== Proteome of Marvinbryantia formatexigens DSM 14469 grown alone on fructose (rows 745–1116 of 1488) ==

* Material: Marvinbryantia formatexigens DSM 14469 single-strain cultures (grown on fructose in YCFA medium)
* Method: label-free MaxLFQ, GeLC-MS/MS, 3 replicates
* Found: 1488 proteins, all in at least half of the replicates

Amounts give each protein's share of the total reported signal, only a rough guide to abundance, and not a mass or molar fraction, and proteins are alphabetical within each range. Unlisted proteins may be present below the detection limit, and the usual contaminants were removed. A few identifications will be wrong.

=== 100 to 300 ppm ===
* EET58508.1 DNA repair protein RecN
* EET58623.1 ribosome maturation factor RimP family protein
* EET58643.1 4Fe-4S binding domain protein
* EET58822.1 capsular exopolysaccharide family
* EET58890.1 CobQ/CobB/MinD/ParA nucleotide binding domain protein
* EET59850.1 glutamine synthetase, type I
* EET59956.1 transcriptional regulator, LysR family
* EET60010.1 peptidase M16C associated, partial
* EET60048.1 kinase domain protein
* EET60091.1 phospholipase, patatin family
* EET60142.1 phosphocarrier, HPr family
* EET60208.1 peptidase, U32 family
* EET60374.1 putative repressor LexA
* EET60495.1 nucleotide sugar dehydrogenase
* EET60535.1 hypothetical protein BRYFOR_07352
* EET60578.1 hypothetical protein BRYFOR_07396
* EET60613.1 ribonucleoside-diphosphate reductase, adenosylcobalamin-dependent
* EET60908.1 ATP-dependent metallopeptidase HflB
* EET60914.1 transcriptional regulator, GntR family
* EET60963.1 hydrogenase maturation GTPase HydF
* EET60996.1 hypothetical protein BRYFOR_07063
* EET61127.1 hypothetical protein BRYFOR_06772
* EET61451.1 ABC transporter, ATP-binding protein
* EET61482.1 hypothetical protein BRYFOR_06657
* EET61519.1 Beta-eliminating lyase
* EET61532.1 putative RNA methyltransferase, TrmH family, group 2
* EET61598.1 KH domain protein
* EET61616.1 CBS domain protein
* EET61692.1 ribonuclease HII
* EET61769.1 ribosomal protein S12 methylthiotransferase RimO
* EET61854.1 HAD hydrolase, family IA, variant 3
* EET62010.1 aminotransferase, class I/II
* EET62082.1 response regulator receiver domain protein
* EET62160.1 DHHA2 domain protein
* EET62308.1 hypothetical protein BRYFOR_05341
* EET62329.1 anaerobic ribonucleoside-triphosphate reductase-activating family protein
* EET62613.1 GTP-binding protein HflX
* EET62655.1 ABC transporter, solute-binding protein
* EET62726.1 hypothetical protein BRYFOR_05076
* EET62732.1 oxidoreductase, aldo/keto reductase family protein
* EET62860.1 pyrroline-5-carboxylate reductase
* EET62876.1 hypothetical protein BRYFOR_05227
* EET62907.1 ABC transporter, ATP-binding protein
* EET62958.1 dihydroorotate dehydrogenase 1B

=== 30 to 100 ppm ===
* EET58108.1 nucleotide sugar dehydrogenase
* EET58114.1 hypothetical protein BRYFOR_09932
* EET58130.1 putative monovalent cation/H+ antiporter subunit E
* EET58149.1 recombination factor protein RarA
* EET58156.1 sodium ion-translocating decarboxylase, beta subunit
* EET58175.1 flavin reductase
* EET58190.1 hypothetical protein BRYFOR_09865
* EET58210.1 tRNA pseudouridine synthase B
* EET58237.1 shikimate kinase
* EET58295.1 aspartate--tRNA ligase
* EET58297.1 aspartyl/glutamyl-tRNA(Asn/Gln) amidotransferase, A subunit
* EET58298.1 aspartyl/glutamyl-tRNA(Asn/Gln) amidotransferase, B subunit
* EET58408.1 hypothetical protein BRYFOR_09637
* EET58437.1 radical SAM domain protein
* EET58458.1 ATP phosphoribosyltransferase
* EET58473.1 hypothetical protein BRYFOR_09557
* EET58501.1 exodeoxyribonuclease VII, large subunit
* EET58503.1 polyprenyl synthetase
* EET58506.1 NAD(+)/NADH kinase
* EET58557.1 2-amino-4-hydroxy-6-hydroxymethyldihydropteridine diphosphokinase
* EET58561.1 polyphosphate kinase 1
* EET58564.1 ATP-grasp domain protein
* EET58567.1 fibronectin type III domain protein
* EET58573.1 bifunctional protein FolC
* EET58575.1 tetratricopeptide repeat protein
* EET58587.1 hypothetical protein BRYFOR_09423
* EET58600.1 hypothetical protein BRYFOR_09436
* EET58603.1 glycosyl hydrolase family 2, sugar binding domain protein
* EET58607.1 ABC transporter, solute-binding protein
* EET58617.1 hypothetical protein BRYFOR_09453
* EET58621.1 putative DNA gyrase, B subunit
* EET58622.1 putative DNA gyrase, A subunit
* EET58627.1 translation initiation factor IF-2, partial
* EET58636.1 4Fe-4S binding domain protein
* EET58641.1 phosphoadenosine phosphosulfate reductase family protein
* EET58642.1 ParB-like protein
* EET58650.1 branched-chain amino acid ABC transporter, permease protein
* EET58662.1 ABC transporter, ATP-binding protein
* EET58667.1 hypothetical protein BRYFOR_09395
* EET58681.1 endopeptidase La
* EET58690.1 4-deoxy-L-threo-5-hexosulose-uronate ketol-isomerase
* EET58713.1 hypothetical protein BRYFOR_09312
* EET58726.1 hypothetical protein BRYFOR_09325
* EET58757.1 hypothetical protein BRYFOR_09216
* EET58810.1 carbamoyl-phosphate synthase, small subunit
* EET58811.1 carbamoyl-phosphate synthase, large subunit
* EET58825.1 hypothetical protein BRYFOR_09285
* EET58888.1 hypothetical protein BRYFOR_09177
* EET58894.1 tRNA modification GTPase TrmE
* EET58897.1 membrane protein insertase, YidC/Oxa1 family
* EET58901.1 chromosomal replication initiator protein DnaA
* EET58908.1 Mur ligase middle domain protein
* EET58909.1 CobB/CobQ-like protein
* EET58911.1 Alpha-L-rhamnosidase N-terminal domain protein
* EET58945.1 hypothetical protein BRYFOR_09051
* EET58946.1 hypothetical protein BRYFOR_09052
* EET59004.1 conserved hypothetical protein TIGR03905
* EET59007.1 TrpR family protein YerC/YecD
* EET59009.1 UvrD/REP helicase, partial
* EET59121.1 ABC transporter, solute-binding protein
* EET59135.1 ABC transporter, ATP-binding protein
* EET59136.1 hypothetical protein BRYFOR_08850
* EET59140.1 dimethyladenosine transferase
* EET59143.1 glycosyl hydrolase family 3 N-terminal domain protein
* EET59145.1 hypothetical protein BRYFOR_08859
* EET59176.1 copper-exporting ATPase
* EET59180.1 aminopeptidase I zinc metalloprotease (M18)
* EET59181.1 glyoxalase family protein
* EET59185.1 FCD domain protein
* EET59194.1 apurinic endonuclease (APN1)
* EET59195.1 TIGR00268 family protein
* EET59197.1 TIGR00299 family protein
* EET59203.1 ATP-dependent chaperone protein ClpB
* EET59235.1 CobW/P47K family protein
* EET59238.1 xanthine phosphoribosyltransferase
* EET59285.1 transcriptional regulator, GntR family
* EET59291.1 hypothetical protein BRYFOR_08813
* EET59298.1 hypothetical protein BRYFOR_08820
* EET59308.1 ribonuclease R
* EET59378.1 phenylalanyl-tRNA synthetase subunit alpha
* EET59494.1 putative glycoprotease GCP
* EET59495.1 ribonuclease Z
* EET59499.1 hydrolase, P-loop family
* EET59509.1 ACT domain protein
* EET59518.1 1-(5-phosphoribosyl)-5-[(5-phosphoribosylamino)methylideneamino]imidazole-4-carboxamide isomerase
* EET59526.1 hypothetical protein BRYFOR_08380
* EET59532.1 anaerobic ribonucleoside-triphosphate reductase
* EET59536.1 FeoA domain protein
* EET59557.1 hypothetical protein BRYFOR_08413
* EET59559.1 hypothetical protein BRYFOR_08415
* EET59577.1 cell wall-binding repeat protein
* EET59578.1 iron dependent repressor DNA binding domain protein
* EET59580.1 adapter protein MecA 2 family protein
* EET59601.1 cytidine and deoxycytidylate deaminase zinc-binding region
* EET59616.1 purine nucleoside phosphorylase I, inosine and guanosine-specific
* EET59626.1 DNA-damage-inducible protein D
* EET59642.1 beta-galactosidase trimerization domain protein
* EET59653.1 ABC transporter, ATP-binding protein
* EET59681.1 glycosyl hydrolase family 38 N-terminal domain protein
* EET59691.1 undecaprenyldiphospho-muramoylpentapeptide beta-N-acetylglucosaminyltransferase
* EET59698.1 glutamate--ammonia ligase, catalytic domain protein
* EET59703.1 Cyclopropane-fatty-acyl-phospholipid synthase
* EET59705.1 hypothetical protein BRYFOR_08321
* EET59717.1 ABC transporter, ATP-binding protein
* EET59723.1 transcriptional regulator, LacI family
* EET59730.1 YbaK/proline--tRNA ligase associated domain protein
* EET59759.1 hypothetical protein BRYFOR_08375
* EET59760.1 putative saccharopine dehydrogenase
* EET59777.1 hypothetical protein BRYFOR_08149
* EET59779.1 2-C-methyl-D-erythritol 2,4-cyclodiphosphate synthase
* EET59806.1 bacterial group 2 Ig-like protein
* EET59816.1 tryptophan synthase, alpha subunit
* EET59817.1 tryptophan synthase, beta subunit
* EET59821.1 putative GMP synthase (glutamine-hydrolyzing) domain protein
* EET59829.1 ATPase family associated with various cellular activities (AAA)
* EET59848.1 diaminopimelate epimerase
* EET59867.1 hypothetical protein BRYFOR_08241
* EET59877.1 hypothetical protein BRYFOR_08000
* EET59885.1 hypothetical protein BRYFOR_08008
* EET59902.1 bacterial group 2 Ig-like protein
* EET59912.1 hypothetical protein BRYFOR_08036
* EET59926.1 ThiF family protein
* EET59942.1 hypothetical protein BRYFOR_08066
* EET59964.1 ABC transporter, ATP-binding protein
* EET59984.1 RelA/SpoT domain protein
* EET59990.1 condensation domain protein
* EET60000.1 DNA-binding helix-turn-helix protein
* EET60011.1 ribosome biogenesis GTPase Era
* EET60013.1 hypothetical protein BRYFOR_07864
* EET60032.1 hypothetical protein BRYFOR_07883
* EET60044.1 putative neutral zinc metallopeptidase
* EET60045.1 ribosomal RNA small subunit methyltransferase B
* EET60046.1 23S rRNA m2A2503 methyltransferase
* EET60078.1 YigZ family protein
* EET60079.1 glutamate racemase
* EET60081.1 NAD dependent epimerase/dehydratase family protein
* EET60100.1 hypothetical protein BRYFOR_07951
* EET60123.1 preprotein translocase, SecY subunit
* EET60127.1 translation initiation factor IF-1
* EET60140.1 hypothetical protein BRYFOR_07991
* EET60196.1 aminotransferase, class V
* EET60197.1 thiamine biosynthesis/tRNA modification protein ThiI
* EET60201.1 hypothetical protein BRYFOR_07761
* EET60209.1 RelA/SpoT domain protein
* EET60220.1 ATPase/histidine kinase/DNA gyrase B/HSP90 domain protein
* EET60243.1 3-phosphoshikimate 1-carboxyvinyltransferase
* EET60253.1 hypothetical protein BRYFOR_07813
* EET60271.1 putative phage tail component domain protein
* EET60284.1 hypothetical protein BRYFOR_07844
* EET60304.1 23S rRNA (uracil-5-)-methyltransferase RumA
* EET60307.1 DNA-binding helix-turn-helix protein
* EET60373.1 hypothetical protein BRYFOR_07569
* EET60424.1 hypothetical protein BRYFOR_07620
* EET60437.1 hypothetical protein BRYFOR_07633
* EET60468.1 transcriptional regulator, TetR family
* EET60490.1 glycosyltransferase, group 2 family protein
* EET60494.1 NAD dependent epimerase/dehydratase family protein
* EET60505.1 hypothetical protein BRYFOR_07701
* EET60533.1 hypothetical protein BRYFOR_07350
* EET60546.1 neopullulanase 1
* EET60547.1 hypothetical protein BRYFOR_07364
* EET60559.1 hypothetical protein BRYFOR_07377
* EET60565.1 hypothetical protein BRYFOR_07383
* EET60575.1 hypothetical protein BRYFOR_07393
* EET60601.1 excinuclease ABC, B subunit
* EET60618.1 response regulator receiver domain protein
* EET60624.1 hypothetical protein BRYFOR_07442
* EET60631.1 non-canonical purine NTP pyrophosphatase, RdgB/HAM1 family
* EET60639.1 hypothetical protein BRYFOR_07464
* EET60662.1 glycosyltransferase, group 2 family protein
* EET60685.1 glycosyl hydrolase family 2, sugar binding domain protein
* EET60718.1 BMC domain protein
* EET60720.1 hypothetical protein BRYFOR_07182
* EET60728.1 acetyltransferase, GNAT family
* EET60732.1 alpha-galactosidase
* EET60733.1 hydrolase, NUDIX family
* EET60767.1 hypothetical protein BRYFOR_07229
* EET60782.1 response regulator receiver domain protein
* EET60789.1 branched-chain amino acid ABC transporter, permease protein
* EET60823.1 hypothetical protein BRYFOR_07286
* EET60826.1 hypothetical protein BRYFOR_07289
* EET60867.1 LysR substrate binding domain protein
* EET60903.1 response regulator receiver domain protein
* EET60910.1 hypothetical protein BRYFOR_06976
* EET60915.1 ABC transporter, ATP-binding protein
* EET60917.1 potassium transporter peripheral membrane component
* EET60918.1 TrkA N-terminal domain protein
* EET60962.1 hypothetical protein BRYFOR_07028
* EET60965.1 PP-loop family protein
* EET60976.1 homocysteine S-methyltransferase
* EET60978.1 pseudouridylate synthase
* EET60979.1 DNA ligase (NAD+)
* EET60980.1 conserved hypothetical protein TIGR03982
* EET61000.1 hypothetical protein BRYFOR_07067
* EET61016.1 hypothetical protein BRYFOR_07083
* EET61035.1 hypothetical protein BRYFOR_07103
* EET61037.1 Holliday junction DNA helicase RuvA
* EET61043.1 penicillin-binding protein, transpeptidase domain protein
* EET61044.1 hydrolase, NUDIX family
* EET61051.1 hypothetical protein BRYFOR_07119
* EET61059.1 pantetheine-phosphate adenylyltransferase
* EET61061.1 RelA/SpoT domain protein
* EET61063.1 NOL1/NOP2/sun family protein
* EET61079.1 oxidoreductase, aldo/keto reductase family protein
* EET61089.1 glycosyl hydrolase family 3 N-terminal domain protein
* EET61102.1 transcription-repair coupling factor
* EET61106.1 response regulator receiver domain protein
* EET61120.1 putative RNA methyltransferase, TrmH family, group 3
* EET61166.1 hypothetical protein BRYFOR_06811
* EET61208.1 septum formation protein Maf
* EET61224.1 glycosyl hydrolase, family 31
* EET61225.1 glycosyl hydrolase family 2, sugar binding domain protein
* EET61267.1 LytTr DNA-binding domain protein
* EET61280.1 oxidoreductase, aldo/keto reductase family protein
* EET61284.1 hypothetical protein BRYFOR_06929
* EET61336.1 transcriptional regulator, AbrB family
* EET61379.1 hypothetical protein BRYFOR_06554
* EET61446.1 ABC transporter, permease protein
* EET61447.1 ABC transporter, permease protein
* EET61453.1 fibronectin type III domain protein
* EET61486.1 toxin-antitoxin system, antitoxin component, HicB family
* EET61488.1 L-serine dehydratase, iron-sulfur-dependent, beta subunit
* EET61522.1 magnesium transporter
* EET61526.1 ABC transporter, ATP-binding protein
* EET61530.1 MutS2 family protein
* EET61531.1 response regulator receiver domain protein
* EET61538.1 hydrolase, HD family
* EET61562.1 D-tyrosyl-tRNA(Tyr) deacylase
* EET61577.1 septum site-determining protein MinD
* EET61578.1 septum site-determining protein MinC
* EET61579.1 penicillin-binding protein, transpeptidase domain protein
* EET61584.1 FAD dependent oxidoreductase
* EET61586.1 aluminum resistance protein
* EET61590.1 tRNA-i(6)A37 thiotransferase enzyme MiaB
* EET61593.1 hypothetical protein BRYFOR_06276
* EET61594.1 glutamate 5-kinase
* EET61608.1 stress responsive A/B barrel domain protein
* EET61618.1 alanine racemase
* EET61622.1 ABC transporter, ATP-binding protein
* EET61625.1 4Fe-4S binding domain protein
* EET61646.1 ketose-bisphosphate aldolase
* EET61648.1 hypothetical protein BRYFOR_06331
* EET61679.1 hypothetical protein BRYFOR_06362
* EET61687.1 putative FeS-containing Cyanobacterial-specific oxidoreductase
* EET61688.1 ribose-phosphate diphosphokinase
* EET61694.1 signal peptidase I
* EET61698.1 16S rRNA processing protein RimM
* EET61707.1 ribonuclease III
* EET61740.1 chain length determinant protein
* EET61749.1 DNA-directed DNA polymerase
* EET61757.1 chorismate synthase
* EET61773.1 hypothetical protein BRYFOR_06457
* EET61780.1 shikimate dehydrogenase
* EET61795.1 3-dehydroquinate dehydratase, type I
* EET61804.1 metallo-beta-lactamase domain protein
* EET61805.1 acetyltransferase, GNAT family
* EET61818.1 transcriptional regulator NrdR
* EET61820.1 hypothetical protein BRYFOR_06012
* EET61825.1 amidophosphoribosyltransferase
* EET61864.1 hypothetical protein BRYFOR_06056
* EET61867.1 hypothetical protein BRYFOR_06059
* EET61872.1 phospholipase, patatin family
* EET61930.1 Beta galactosidase small chain
* EET61940.1 coproporphyrinogen dehydrogenase HemZ
* EET61941.1 HD domain protein
* EET61944.1 hypothetical protein BRYFOR_06138
* EET61951.1 hypothetical protein BRYFOR_06145
* EET61988.1 hypothetical protein BRYFOR_06182
* EET62012.1 hypothetical protein BRYFOR_06206
* EET62029.1 S-adenosylmethionine-dependent methyltransferase, YraL family
* EET62039.1 hypothetical protein BRYFOR_05702
* EET62044.1 hypothetical protein BRYFOR_05707
* EET62060.1 hypothetical protein BRYFOR_05723
* EET62061.1 hypothetical protein BRYFOR_05724
* EET62062.1 hypothetical protein BRYFOR_05725
* EET62085.1 putative pyridoxal kinase
* EET62114.1 family 4 glycosyl hydrolase
* EET62130.1 hypothetical protein BRYFOR_05794
* EET62164.1 UDP-N-acetylglucosamine 1-carboxyvinyltransferase
* EET62177.1 ATP-grasp domain protein
* EET62215.1 single-strand binding family protein
* EET62216.1 putative cob(I)yrinic acid a,c-diamide adenosyltransferase
* EET62229.1 acetyltransferase, GNAT family
* EET62261.1 glycosyl hydrolase, family 88
* EET62309.1 hypothetical protein BRYFOR_05342
* EET62312.1 ferredoxin
* EET62330.1 hypothetical protein BRYFOR_05363
* EET62332.1 hypothetical protein BRYFOR_05365
* EET62335.1 hypothetical protein BRYFOR_05368
* EET62336.1 hypothetical protein BRYFOR_05369
* EET62337.1 putative cobyrinic acid a,c-diamide synthase
* EET62342.1 putative adenosylcobyric acid synthase (glutamine-hydrolyzing)
* EET62346.1 putative Glutamyl-tRNA reductase
* EET62347.1 hydroxymethylbilane synthase
* EET62361.1 hypothetical protein BRYFOR_05394
* EET62378.1 hypothetical protein BRYFOR_05413
* EET62385.1 addiction module antitoxin, RelB/DinJ family
* EET62461.1 hypothetical protein BRYFOR_05496
* EET62474.1 hypothetical protein BRYFOR_05509
* EET62512.1 six-Cys-in-45 modification radical SAM protein
* EET62515.1 hydrolase, alpha/beta domain protein
* EET62519.1 ATPase/histidine kinase/DNA gyrase B/HSP90 domain protein
* EET62525.1 pectinesterase inhibitor domain protein
* EET62529.1 uridine kinase
* EET62547.1 peptide chain release factor 3
* EET62556.1 flavodoxin
* EET62565.1 hydrolase, NUDIX family
* EET62574.1 hypothetical protein BRYFOR_05609
* EET62605.1 ATP synthase F0, A subunit
* EET62610.1 Cof-like hydrolase
* EET62640.1 hypothetical protein BRYFOR_05675
* EET62659.1 GroES-like protein
* EET62660.1 Alpha-L-arabinofuranosidase domain protein
* EET62691.1 EDD domain protein, DegV family
* EET62697.1 glycerol kinase
* EET62715.1 putative cob(I)yrinic acid a,c-diamide adenosyltransferase
* EET62722.1 ATPase family associated with various cellular activities (AAA)
* EET62768.1 nitroreductase family protein
* EET62770.1 replicative DNA helicase
* EET62772.1 DHHA1 domain protein
* EET62842.1 putative N-acetylneuraminate lyase
* EET62894.1 propanediol utilization protein PduL
* EET62906.1 efflux transporter, RND family, MFP subunit
* EET62908.1 PT repeat protein
* EET62915.1 Ser/Thr phosphatase family protein
* EET62950.1 glycerate kinase
* EET62957.1 dihydroorotate dehydrogenase, electron transfer subunit
* EET62960.1 hypothetical protein BRYFOR_05311